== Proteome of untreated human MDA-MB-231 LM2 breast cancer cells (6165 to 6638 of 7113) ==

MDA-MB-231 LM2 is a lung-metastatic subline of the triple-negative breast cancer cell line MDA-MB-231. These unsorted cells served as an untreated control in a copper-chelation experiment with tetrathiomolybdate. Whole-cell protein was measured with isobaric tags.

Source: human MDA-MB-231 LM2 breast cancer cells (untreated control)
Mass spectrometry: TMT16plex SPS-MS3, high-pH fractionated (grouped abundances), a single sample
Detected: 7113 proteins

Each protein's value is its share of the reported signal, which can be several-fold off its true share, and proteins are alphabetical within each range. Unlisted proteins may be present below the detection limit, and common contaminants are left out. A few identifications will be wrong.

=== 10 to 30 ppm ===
Epididymis secretory sperm binding protein (A0A384MDQ7)
Epididymis secretory sperm binding protein (A0A384NPW5)
Acyl-CoA dehydrogenase family member 11 (ACAD11)
Epididymis secretory sperm binding protein Li 188n (ACOT1)
Actin-related protein 3B (ACTR3B)
Adrenoceptor beta 2 surface isoform A (ADRB2)
Arf-GAP with GTPase, ANK repeat and PH domain-containing protein 1 (AGAP1)
DNA oxidative demethylase ALKBH2 (ALKBH2)
Ankyrin repeat domain 13 family, member D, isoform CRA_b (ANKRD13D)
Ankyrin repeat domain-containing protein 27 (ANKRD27)
AP-1 complex subunit sigma-3 (AP1S3)
AP-5 complex subunit mu-1 (AP5M1)
KIAA0415 gene product (AP5Z1)
DNA-(apurinic or apyrimidinic site) lyase (APEX2)
MICOS complex subunit (APOOL)
Uncharacterized protein DKFZp451F1115 (ARHGAP32)
ADP-ribosylation factor-like 8A, isoform CRA_a (ARL8A)
Cyclic AMP-dependent transcription factor ATF-2 (ATF2)
Cysteine protease ATG4C (ATG4C)
ATP synthase F(0) complex subunit j, mitochondrial (ATP5MJ)
ATP synthase mitochondrial F1 complex assembly factor 1 (ATPAF1)
Beta-1,3-glucosyltransferase (B3GLCT)
B-cell CLL/lymphoma 7 protein family member C (BCL7C)
Bone morphogenetic protein 4 (BMP4)
BLOC-1-related complex subunit 5 (BORCS5)
BLOC-1-related complex subunit 6 (BORCS6)
Bromodomain testis-specific protein (BRDT)
BTB (POZ) domain containing 1, isoform CRA_a (BTBD1)
Butyrophilin subfamily 2 member A1 (BTN2A1)
NOP protein chaperone 1 (C12orf45)
Chromosome 15 open reading frame 40 isoform 1 (C15orf40)
Nucleolar protein 4-like (C20orf112)
C2 domain-containing protein 2 (C2CD2)
Calcium binding protein 39-like, isoform CRA_a (CAB39L)
CDK5 and ABL1 enzyme substrate 2 (CABLES2)
Cell adhesion molecule 1 isoform D (CADM1)
Guided entry of tail-anchored proteins factor CAMLG (CAMLG)
Caspase recruitment domain-containing protein 6 (CARD6)
Caspase recruitment domain-containing protein 8 (CARD8)
N-acetylneuraminate (7)9-O-acetyltransferase (CASD1)
Caspase 10 apoptosis-related cysteine peptidase isoform 1 (CASP10)
Coiled-coil domain-containing protein 102A (CCDC102A)
Coiled-coil domain-containing protein 18 (CCDC18)
CCDC28A protein (CCDC28A)
Coiled-coil domain containing protein 8 (CCDC8)
Protein Daple (CCDC88C)
Programmed cell death 1 ligand 1 (CD274)
CD99 antigen-like 2, isoform CRA_d (CD99L2)
Codanin-1 (CDAN1)
Cyclin-dependent kinase inhibitor 1C (CDKN1C)
Centrosomal protein of 68 kDa (CEP68)
Ceramide kinase, isoform CRA_b (CERK)
HCG40889, isoform CRA_b (CFH)
Cysteine-rich hydrophobic domain-containing protein 2 (CHIC2)
Choline kinase alpha (CHKA)
Charged multivesicular body protein 4a (CHMP4A)
CHN1 (CHN1)
Centrobin (CNTROB)
Cytochrome c oxidase subunit VIc, isoform CRA_a (COX6C)
Cellular retinoic acid-binding protein 2 (CRABP2)
CASP2 and RIPK1 domain containing adaptor with death domain (CRADD)
CREB-regulated transcription coactivator 3 (CRTC3)
Catenin alpha-2 (CTNNA2)
Cytoplasmic tRNA 2-thiolation protein 2 (CTU2)
Coxsackievirus and adenovirus receptor (CXADR)
Cell cycle regulator of non-homologous end joining (CYREN)
DALR anticodon-binding domain-containing protein 3 (DALRD3)
DDB1- and CUL4-associated factor 5 (DCAF5)
ATP-dependent RNA helicase DDX19A (DDX19A)
Putative ATP-dependent RNA helicase DDX60 (DDX60L)
DnaJ homolog subfamily C member 25 (DNAJC25)
Dynein axonemal light chain 1 (DNAL1)
Dynamin-3 (DNM3)
DNA (cytosine-5)-methyltransferase 3A (DNMT3A)
Zinc finger protein DPF3 (DPF3)
DTW domain-containing protein 2 (DTWD2)
Elongation factor 1-alpha 2 (EEF1A2)
Translation initiation factor eIF2B subunit delta (EIF2B4)
ETS-related transcription factor Elf-2 (ELF2)
ER membrane protein complex subunit 9 (EMC9)
Endonuclease V (ENDOV)
Endosome-associated-trafficking regulator 1 (ENTR1)
Band 4.1-like protein 5 (EPB41L5)
Proepiregulin (EREG)
ETS translocation variant 1 (ETV1)
Exostosin-1 (EXT1)
Protein FAM162A (FAM162A)
Protein FAM171A1 (FAM171A1)
Family with sequence similarity 63, member A, isoform CRA_b (FAM63A)
F-box only protein 27 (FBXO27)
F-BAR and double SH3 domains protein 2 (FCHSD2)
Ferry endosomal RAB5 effector complex subunit 3 (FERRY3)
Rac GTPase-activating protein 1 (FKSG42)
Uncharacterized protein DKFZp686E18167 (FNIP1)
Uncharacterized protein (FOXRED2)
GRB2-associated-binding protein 2 (GAB2)
Family with sequence similarity 51, member A1, isoform CRA_a (GEMIN8)
Gap junction alpha-1 protein (GJA1)
Glia maturation factor gamma (GMFG)
G-protein-signaling modulator 1 (GPSM1)
Uncharacterized protein DKFZp686A111 (GTF3C1)
Glycophorin-C (GYPC)
Haloacid dehalogenase-like hydrolase domain-containing 5 (HDHD5)
Hereditary hemochromatosis protein (HFE)
Holliday junction recognition protein (HJURP)
HLA class II histocompatibility antigen, DP alpha 1 chain (HLA-DPA1)
Voltage-gated hydrogen channel 1 (HVCN1)
Immediate early response 3-interacting protein 1 (IER3IP1)
cDNA FLJ41263 fis, clone BRAMY2035545, highly similar to IkappaB kinase complex-associated protein (IKBKAP)
Interleukin-13 receptor subunit alpha-1 (IL13RA1)
INO80 complex subunit C (INO80C)
Inositol polyphosphate-4-phosphatase type I A (INPP4A)
Integrator complex subunit 12 (INTS12)
Iron-sulfur cluster assembly 1 homolog, mitochondrial (ISCA1)
Integrin beta-3 (ITGB3)
Kunitz-type protease inhibitor 2 (K7EQZ3)
BTB/POZ domain-containing protein KCTD7 (KCTD7)
ER lumen protein-retaining receptor 1 (KDELR1)
Testis secretory sperm-binding protein Li 201a (KIF16B)
Kelch-like 20 (Drosophila), isoform CRA_b (KLHL20)
Kelch-like protein 22 (KLHL22)
cDNA FLJ76725, highly similar to Homo sapiens L-2-hydroxyglutarate dehydrogenase (L2HGDH), mRNA (L2HGDH)
EKC/KEOPS complex subunit LAGE3 (LAGE3)
Ragulator complex protein LAMTOR5 (LAMTOR5)
Leukocyte receptor cluster member 1 (LENG1)
Galectin-related protein (LGALSL)
Ligand-dependent nuclear receptor-interacting factor 1 (LRIF1)
Leucine-rich repeat-containing protein 41 (LRRC41)
Transcription factor MafF (MAFF)
Alpha-mannosidase 2x (MAN2A2)
Glycoprotein endo-alpha-1,2-mannosidase (MANEA)
Mitogen-activated protein kinase (MAPK7)
Methyl-CpG-binding domain protein 2 (MBD2)
Myelin basic protein (MBP)
Multiple coagulation factor deficiency protein 2 (MCFD2)
Mediator of RNA polymerase II transcription subunit 11 (MED11)
Mediator of RNA polymerase II transcription subunit 13 (MED13)
Mediator of RNA polymerase II transcription subunit 26 (MED26)
Mediator of RNA polymerase II transcription subunit 30 (MED30)
Melanotransferrin (MELTF)
cDNA, FLJ95000, highly similar to Homo sapiens c-mer proto-oncogene tyrosine kinase (MERTK), mRNA (MERTK)
tRNA (guanine-N(7)-)-methyltransferase (METTL1)
tRNA N(3)-cytidine methyltransferase METTL6 (METTL6)
Glutathione S-transferase 3, mitochondrial (MGST3)
Migration and invasion enhancer 1 (MIEN1)
Alternative protein MKKS (MKKS)
Protein AF-10 (MLLT10)
ER membrane protein complex subunit 5 (MMGT1)
cDNA FLJ60817, highly similar to Motile sperm domain-containing protein 1 (MOSPD1)
Large ribosomal subunit protein bL17m (MRPL17)
Mitochondrial ribosomal protein L18, isoform CRA_b (MRPL18)
Large ribosomal subunit protein mL65 (MRPS30)
Transcription termination factor 3, mitochondrial (MTERF3)
Methylenetetrahydrofolate reductase (MTHFR)
Myotubularin related protein 10 isoform C (MTMR10)
cDNA FLJ51709, highly similar to Myotubularin-related protein 9 (MTMR9)
Unconventional myosin-If (MYO1F)
Unconventional myosin-IXa (MYO9A)
Neuron navigator 2 (NAV2)
Neurobeachin, isoform CRA_e (NBEA)
Cytoplasmic protein NCK2 (NCK2)
cDNA FLJ55173, highly similar to Nuclear distribution protein nudE-like 1 (NDEL1)
NADH dehydrogenase [ubiquinone] 1 beta subcomplex subunit 9 (NDUFB9)
Nuclear factor 1 (NFIA)
Nance-Horan syndrome protein (NHS)
NHS-like protein 1 (NHSL1)
NIF3-like protein 1 (NIF3L1)
Ninein (NIN)
NACHT, LRR and PYD domains-containing protein 1 (NLRP1)
COUP transcription factor 1 (NR2F1)
cDNA FLJ51763, highly similar to Orphan nuclear receptor EAR-2 (NR2F6)
Histone-lysine N-methyltransferase, H3 lysine-36 specific (NSD1)
E3 SUMO-protein ligase NSE2 (NSMCE2)
NAD-capped RNA hydrolase NUDT12 (NUDT12)
NTF2-related export protein 1 (NXT1)
NTF2-related export protein 2 (NXT2)
Protein BCAP (ODF2L)
Oligophrenin-1 (OPHN1)
PPP2R1A-PPP2R2A-interacting phosphatase regulator 1 (PABIR1)
PARP10
Protocadherin beta-10 (PCDHB10)
Programmed cell death protein 2-like (PDCD2L)
Polyhomeotic-like protein 3 (PHC3)
PHD finger protein 20 (PHF20)
Urokinase plasminogen activator surface receptor (PLAUR)
Perilipin-4 (PLIN4)
Protein TMEPAI (PMEPA1)
Peroxisome proliferator-activated receptor gamma (PPARG)
Protoporphyrinogen oxidase (PPOX)
Endothelial protein C receptor (PROCR)
PRR14 protein (PRR14)
cDNA FLJ30480 fis, clone BRAWH1000174, moderately similar to Rho-GTPase-activating protein 8 (PRR5L)
Peroxiredoxin-like 2C (PRXL2C)
Parathymosin (PTMS)
Phosphatidylglycerophosphatase and protein-tyrosine phosphatase 1 (PTPMT1)
Ras-related protein Rab-37 (RAB37)
Ras-related protein Rab-9B (RAB9B)
PRA1 family protein (RABAC1)
Rab GTPase-binding effector protein 2 (RABEP2)
DNA repair protein RAD51 homolog 4 (RAD51D)
Ras-related protein Rap-2a (RAP2A)
RNA-binding motif, single-stranded-interacting protein 3 (RBMS3)
Arginine-glutamic acid dipeptide (RE) repeats, isoform CRA_a (RERE)
Reticulophagy regulator 3 (RETREG3)
Rho-related BTB domain-containing protein 3 (RHOBTB3)
Rhophilin-2 (RHPN2)
RILP-like protein 2 (RILPL2)
Receptor-interacting serine-threonine kinase 2 isoform 1 (RIPK2)
E3 ubiquitin-protein ligase RNF167 (RNF167)
E3 ubiquitin-protein ligase RNF168 (RNF168)
E3 ubiquitin-protein ligase RNF19A (RNF19A)
Inactive tyrosine-protein kinase transmembrane receptor ROR1 (ROR1)
Ribulose-phosphate 3-epimerase (RPE)
Run domain Beclin-1-interacting and cysteine-rich domain-containing protein (RUBCN)
Runt-related transcription factor 2 (RUNX2)
Scinderin (SCIN)
Sodium channel protein (SCN5A)
Syndecan-1 (SDC1)
Thioredoxin reductase-like selenoprotein T (SELENOT)
Semaphorin-4C (SEMA4C)
cDNA FLJ54905, highly similar to Sentrin-specific protease 2 (SENP2)
cDNA FLJ44973 fis, clone BRAWH3001638, highly similar to Sentrin-specific protease 6 (SENP6)
Swi5-dependent recombination DNA repair protein 1 homolog (SFR1)
cDNA FLJ61632, highly similar to SH3 domain-binding protein 1 (SH3BP1)
Solute carrier family 22 member 18 (SLC22A18)
Long-chain fatty acid transport protein 3 (SLC27A3)
Solute carrier family 30 (Zinc transporter), member 6, isoform CRA_b (SLC30A6)
Zinc transporter 7 (SLC30A7)
Nucleotide sugar transporter SLC35D1 (SLC35D1)
SLC39A1 protein (SLC39A1)
Solute carrier family 41 member 1 (SLC41A1)
Cystine/glutamate transporter (SLC7A11)
Sodium/hydrogen exchanger (SLC9A6)
Slit homolog 2 protein (SLIT2)
Protein-lysine N-methyltransferase SMYD4 (SMYD4)
Synaptosomal-associated protein, 91kDa homolog (Mouse), isoform CRA_a (SNAP91)
SPANX-D (SPANXD)
SPRY domain-containing protein 3 (SPRYD3)
Proto-oncogene tyrosine-protein kinase Src (SRC)
Sterol regulatory element-binding protein 2 (SREBF2)
CMP-N-acetylneuraminate-beta-galactosamide-alpha-2,3-sialyltransferase 4 (ST3GAL4)
Stathmin-3 (STMN3)
Small ubiquitin-related modifier 4 (SUMO4)
Synaptogyrin (SYNGR2)
Tumor-associated calcium signal transducer 2 (TACSTD2)
TAF5-like RNA polymerase II p300/CBP-associated factor-associated factor 65 kDa subunit 5L (TAF5L)
TAP1
Threonine--tRNA ligase, mitochondrial (TARS2)
TBC1 domain family member 1 (TBC1D1)
TBC1 domain family member 25 (TBC1D25)
Elongin-A (TCEB3)
Testicular tissue protein Li 195 (TENM3)
Transcription factor (TFDP1)
Treslin (TICRR)
Mitochondrial import inner membrane translocase subunit Tim17-A (TIMM17A)
Mitochondrial import inner membrane translocase subunit Tim29 (TIMM29)
Transmembrane protein 11, mitochondrial (TMEM11)
Uncharacterized protein (TMEM168)
Transmembrane protein 19, isoform CRA_a (TMEM19)
Proton-transporting V-type ATPase complex assembly regulator TMEM9 (TMEM9)
cDNA, FLJ93714, highly similar to Homo sapiens tumor necrosis factor receptor superfamily, member 10c, decoy without an intracellular domain (TNFRSF10C), mRNA (TNFRSF10C)
Tumor necrosis factor receptor superfamily member 12A (TNFRSF12A)
HCG96198, isoform CRA_a (TNRC18)
Trinucleotide repeat-containing gene 6C protein (TNRC6C)
Trafficking protein particle complex subunit 5 (TRAPPC5)
Tetraspanin-4 (TSPAN4)
cDNA FLJ56521, highly similar to Homo sapiens transcription termination factor, RNA polymerase I (TTF1), mRNA (TTF1)
Thioredoxin-like protein 4B (TXNL4B)
Ubiquitin-conjugating enzyme E2 R2 (UBE2R2)
Ubiquitin-conjugating enzyme E2 W (UBE2W)
Ubiquitin-like 7 (Bone marrow stromal cell-derived), isoform CRA_a (UBL7)
Ubiquitin domain-containing protein 2 (UBTD2)
Protein unc-119 homolog A (UNC119)
Protein unc-119 homolog B (UNC119B)
Vesicle-associated membrane protein 2 (VAMP2)
Vascular endothelial growth factor A (VEGFA)
Vacuole membrane protein 1 (VMP1)
Inactive serine/threonine-protein kinase VRK3 (VRK3)
Tryptophan--tRNA ligase, mitochondrial (WARS2)
WD repeat and FYVE domain-containing protein 2 (WDFY2)
cDNA, FLJ95601, highly similar to Homo sapiens WD repeat domain 13 (WDR13), mRNA (WDR13)
WD repeat-containing protein 19 (WDR19)
WD repeat-containing protein 35 (WDR35)
WD repeat-containing protein 53 (WDR53)
Wee1-like protein kinase (WEE1)
NEDD4-like E3 ubiquitin-protein ligase WWP1 (WWP1)
cDNA, FLJ96336, highly similar to Homo sapiens zinc finger and BTB domain containing 20 (ZBTB20),mRNA (ZBTB20)
Zinc finger and BTB domain-containing protein 4 (ZBTB4)
AN1-type zinc finger protein 1 (ZFAND1)
Zinc finger homeobox protein 3 (ZFHX3)
Zinc finger FYVE domain-containing protein 21 (ZFYVE21)
Zinc finger matrin-type protein 5 (ZMAT5)
Zinc finger protein 316 (ZNF316)
Zinc finger protein 579 (ZNF579)
Zinc finger protein 593 (ZNF593)
Zinc finger protein 706 (ZNF706)

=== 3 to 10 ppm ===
Epididymis secretory sperm binding protein (A0A384MEK2)
Epididymis secretory sperm binding protein (A0A384NL93)
Ankyrin repeat and BTB/POZ domain-containing protein 1 (ABTB1)
Acyl-coenzyme A thioesterase 13 (ACOT13)
Actin maturation protease (ACTMAP)
AMMECR1
Apolipoprotein B mRNA editing enzyme catalytic polypeptide-like 3DE (APOBEC3D)
Amyloid beta protein (Cytoplasmic tail) binding protein 2, isoform CRA_a (APPBP2)
ARHGAP42 (ARHGAP42)
Aryl hydrocarbon receptor nuclear translocator (ARNT)
Armadillo repeat gene deletes in velocardiofacial syndrome (ARVCF)
V-type proton ATPase 16 kDa proteolipid subunit c (ATP6V0C)
Beta-1,4-galactosyltransferase 5 (B4GALT5)
Transcription regulator protein BACH1 (BACH1)
BCL2-antagonist/killer 1 isoform 1 (BAK1)
BET1-like protein (BET1L)
BTB/POZ domain-containing protein 2 (BTBD2)
Uncharacterized protein C9orf40 (C9orf40)
Calcineurin-binding protein cabin-1 (CABIN1)
Calcium/calmodulin-dependent protein kinase kinase 2, beta, isoform CRA_f (CAMKK2)
cDNA, FLJ79175, highly similar to E3 ubiquitin-protein ligase CBL-B (CBLB)
Coiled-coil domain-containing protein 106 (CCDC106)
Coiled-coil alpha-helical rod protein 1 (CCHCR1)
cDNA FLJ75784, highly similar to Homo sapiens CD3E antigen, epsilon polypeptide associated protein (CD3EAP), mRNA (CD3EAP)
Cyclin-dependent kinase inhibitor p27kip1 (CDKN1B)
Centromere protein P (CENPP)
Centromere protein S (CENPS)
Chromodomain-helicase-DNA-binding protein 9 (CHD9)
Ceroid-lipofuscinosis neuronal protein 6 (CLN6)
Cytochrome c oxidase subunit 7A2, mitochondrial (COX7A2)
Cysteine-rich protein 2 (CRIP2)
Chondroitin sulfate proteoglycan 4 (CSPG4)
AGTRAP-BRAF fusion protein (D7RF68)
DDB1- and CUL4-associated factor 11 (DCAF11)
Diacylglycerol kinase (DGKH)
Dehydrogenase/reductase SDR family member 13 (DHRS13)
Dickkopf-like protein 1 (DKK1)
DmX-like protein 2 (DMXL2)
Dynamin-1 (DNM1)
Dolichyl pyrophosphate phosphatase 1, isoform CRA_b (DOLPP1)
Dom-3 homolog Z (C. elegans), isoform CRA_b (DOM3Z)
EF-hand domain family, member D1, isoform CRA_a (EFHD1)
ELK3, ETS-domain protein (SRF accessory protein 2), isoform CRA_a (ELK3)
ER membrane protein complex subunit 10 (EMC10)
Cd002 protein (ERGIC2)
ETS translocation variant 3 (ETV3)
Protein FAM3A (FAM3A)
F-box only protein 33 (FBXO33)
Adrenodoxin, mitochondrial (FDX1)
Protein fem-1 homolog B (FEM1B)
Forkhead box J3, isoform CRA_b (FOXJ3)
Plasma alpha-L-fucosidase (FUCA2)
GA-binding protein subunit beta-1 (GABPB1)
Glycosylated lysosomal membrane protein (GLMP)
GTF2I-RARA fusion protein (GTF2I-RARA)
GDNF-inducible zinc finger protein 1 (GZF1)
cDNA, FLJ96580, highly similar to Homo sapiens hepatoma-derived growth factor (high-mobility group protein 1-like) (HDGF), mRNA (HDGF)
cDNA FLJ54200, highly similar to Homocysteine-responsive endoplasmic reticulum-resident ubiquitin-like domain member 1protein (HERPUD1)
HLA class II histocompatibility antigen, DP beta 1 chain (HLA-DPB1)
HMG domain-containing protein 3 (HMGXB3)
Protein Hook homolog 2 (HOOK2)
Putative heat shock protein HSP 90-alpha A4 (HSP90AA4P)
Putative heat shock protein HSP 90-beta-3 (HSP90AB3P)
Little elongation complex subunit 1 (ICE1)
Zinc finger protein Pegasus (IKZF5)
Interleukin-27 receptor subunit alpha (IL27RA)
Type II inositol 1,4,5-trisphosphate 5-phosphatase (INPP5B)
Ras GTPase-activating-like protein IQGAP2 (IQGAP2)
Protein Jade-1 (JADE1)
KANSL3
Histone acetyltransferase KAT6B (KAT6B)
Alpha-ketoglutarate dehydrogenase component 4 (KGD4)
Uncharacterized protein KIAA0930 (KIAA0930)
La-related protein 1B (LARP1B)
Linker for activation of T-cells family member 2 (LAT2)
cDNA FLJ76704, highly similar to Homo sapiens leukemia inhibitory factor receptor (LIFR), mRNA (LIFR)
Endogenous retrovirus group K3 member 1 (LOC105372481)
Mannosyl-oligosaccharide 1,2-alpha-mannosidase IB (MAN1A2)
Epididymis-specific alpha-mannosidase (MAN2B2)
E3 ubiquitin-protein ligase MARCH7 (MARCH7)
Malic enzyme (ME3)
Chromatin modification-related protein MEAF6 (MEAF6)
12S rRNA N(4)-cytidine methyltransferase METTL15 (METTL15)
Allergin-1 (MILR1)
MLF2 protein (MLF2)
39S ribosomal protein L2, mitochondrial (MRPL2)
cDNA, FLJ94423, highly similar to Homo sapiens mitochondrial ribosomal protein L23 (MRPL23), nuclear gene encoding mitochondrial protein, mRNA (MRPL23)
Large ribosomal subunit protein mL50 (MRPL50)
Methionine-R-sulfoxide reductase B2, mitochondrial (MSRB2)
Myosin-14 (MYH14)
Mitotic-spindle organizing protein 2A (MZT2A)
N-acetylglucosamine-1-phosphodiester alpha-N-acetylglucosaminidase (NAGPA)
NADH dehydrogenase [ubiquinone] 1 beta subcomplex subunit 3 (NDUFB3)
NHS-like protein 3 (NHSL3)
Nucleoside diphosphate kinase 3 (NME3)
Probable aminopeptidase NPEPL1 (NPEPL1)
Uridine diphosphate glucose pyrophosphatase NUDT14 (NUDT14)
Oral-facial-digital syndrome 1 protein (OFD1)
2-oxoglutarate dehydrogenase-like, mitochondrial (OGDHL)
Osteopetrosis-associated transmembrane protein 1 (OSTM1)
cDNA, FLJ93967, highly similar to Homo sapiens protocadherin beta 11 (PCDHB11), mRNA (PCDHB11)
Protocadherin gamma-B7 (PCDHGB7)
PDCD7 protein (PDCD7)
Peroxisomal ATPase PEX6 (PEX6)
PHD finger protein 21A (PHF21A)
Piezo-type mechanosensitive ion channel component (PIEZO1)
GPI ethanolamine phosphate transferase 3, catalytic subunit (PIGO)
PIN2/TERF1-interacting telomerase inhibitor 1 (PINX1)
Type 1 phosphatidylinositol 4,5-bisphosphate 4-phosphatase (PIP4P1)
Mitochondrial DNA polymerase subunit gamma-2 (POLG2)
Serine/threonine-protein phosphatase 2A 55 kDa regulatory subunit B delta isoform (PPP2R2D)
Pentraxin-related protein PTX3 (PTX3)
Coiled-coil domain-containing protein R3HCC1L (R3HCC1L)
Rab11 family-interacting protein 2 (RAB11FIP2)
RNA guanine-N7 methyltransferase activating subunit (RAMAC)
Putative ribosome-binding factor A, mitochondrial (RBFA)
RNA binding motif (RNP1, RRM) protein 3, isoform CRA_c (RBM3)
CAAX prenyl protease 2 (RCE1)
Chaperone Ric-8B (RIC8B)
60S ribosomal protein L22-like 1 (RPL22L1)
RPP21
Ribosomal protein S19 binding protein 1, isoform CRA_a (RPS19BP1)
Rhotekin (RTKN)
Sterile alpha motif domain-containing protein 9-like (SAMD9L)
cDNA FLJ54472, highly similar to SECIS-binding protein 2 (SECISBP2)
Selenoprotein K (SELENOK)
Histone-lysine N-methyltransferase SETMAR (SETMAR)
SUMO-interacting motif-containing protein 1 (SIMC1)
cDNA FLJ52470, highly similar to Mono-ADP-ribosyltransferase sirtuin-6 (SIRT6)
Spindle and kinetochore-associated protein 2 (SKA2)
Solute carrier family 35 member F2 (SLC35F2)
Solute carrier family 35 member G2 (SLC35G2)
Solute carrier family 38 member 10 (SLC38A10)
Sodium/myo-inositol cotransporter (SLC5A3)
Solute carrier family 7 (Cationic amino acid transporter, y+ system), member 6, isoform CRA_a (SLC7A6)
Guanine nucleotide exchange protein SMCR8 (SMCR8)
Small integral membrane protein 7 (SMIM7)
Nuclear body protein SP140-like protein (SP140L)
Protein sprouty homolog 2 (SPRY2)
cDNA FLJ58470, highly similar to SS18-like protein 1 (SS18L1)
STK17B protein (STK17B)
Transcription elongation factor SPT4 (SUPT4H1)
Histone-lysine N-methyltransferase SUV39H1 (SUV39H1)
TAF6-like RNA polymerase II, p300/CBP-associated factor (PCAF)-associated factor, 65kDa, isoform CRA_a (TAF6L)
cDNA FLJ33929 fis, clone CTONG2017458, moderately similar to Homo sapiens vascular Rab-GAP/TBC-containing protein (TBC1D8B)
Tectonin beta-propeller repeat-containing protein 1 (TECPR1)
Tubulin epsilon and delta complex protein 2 (TEDC2)
Methylcytosine dioxygenase TET2 (TET2)
Tissue factor pathway inhibitor (TFPI)
Protein THEMIS2 (THEMIS2)
Transmembrane protein 132A (TMEM132A)
Promethin, isoform CRA_a (TMEM159)
cDNA FLJ57960 (TMEM199)
Transmembrane protein 44 (TMEM44)
TNF receptor-associated factor 3, isoform CRA_a (TRAF3)
Trafficking protein particle complex subunit 14 (TRAPPC14)
Three-prime repair exonuclease 1 (TREX1)
Epididymis secretory protein Li 88 (TRMT10A)
tRNA selenocysteine 1-associated protein 1 (TRNAU1AP)
Zinc finger transcription factor Trps1 (TRPS1)
Testis-specific Y-encoded-like protein 5 (TSPYL5)
Tetratricopeptide repeat protein 21B (TTC21B)
E3 ubiquitin-protein ligase UBR3 (UBR3)
UDP-glucose:glycoprotein glucosyltransferase 2 (UGGT2)
Regulator of nonsense transcripts 3A (UPF3A)
Ubiquinol-cytochrome-c reductase complex assembly factor 1 (UQCC1)
Ubiquitin carboxyl-terminal hydrolase 54 (USP54)
18S rRNA (guanine-N(7))-methyltransferase (WBSCR22)
WD repeat and coiled-coil-containing protein (WDCP)
Tail-anchored protein insertion receptor WRB (WRB)
Protein KIBRA (WWC1)
Full-length cDNA clone CS0DC014YE11 of Neuroblastoma of Homo sapiens (human) (XRCC3)
Protein YIF1B (YIF1B)
Zinc finger and BTB domain-containing protein 11 (ZBTB11)
Zinc finger CCHC domain-containing protein 17 (ZCCHC17)
rRNA N(6)-adenosine-methyltransferase ZCCHC4 (ZCCHC4)
Palmitoyltransferase ZDHHC6 (ZDHHC6)
mRNA decay activator protein ZFP36L2 (ZFP36L2)